== Bos taurus SMARCE1 – SMARCE1 protein ==

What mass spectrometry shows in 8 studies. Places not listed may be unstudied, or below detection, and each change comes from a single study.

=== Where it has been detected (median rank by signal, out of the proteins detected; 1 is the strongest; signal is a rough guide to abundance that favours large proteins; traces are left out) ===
- testis	#1400 of 4400 (1 study)
- blastocyst	#1400 of 2000 (1 study)
- arcuate nucleus	#2000 of 4300 (1 study)
- anterior pituitary	#2100 of 3800 (1 study)
- myoblasts	#2400 of 4800 (1 study)
- MDBK cells	#2100 of 3100 (1 study)
- MDBK cells (Bos taurus with Caprine alphaherpesvirus 1)	#2200 of 3100 (1 study)
- submandibular gland	#2200 of 3100 (1 study)

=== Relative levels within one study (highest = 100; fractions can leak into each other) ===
- endometrium decellularized extracellular matrix 100, oviduct decellularized extracellular matrix 56, ovarian medulla decellularized extracellular matrix 39

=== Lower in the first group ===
- primary bovine myoblast lines derived from skeletal muscle and expanded in culture; conventional differentiation medium vs undifferentiated myoblasts in myoblast medium: 1.5x (n=2)

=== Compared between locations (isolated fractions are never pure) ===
- Bos taurus decellularized extracellular matrix; endometrium vs oviduct: 1.7x higher (n=10)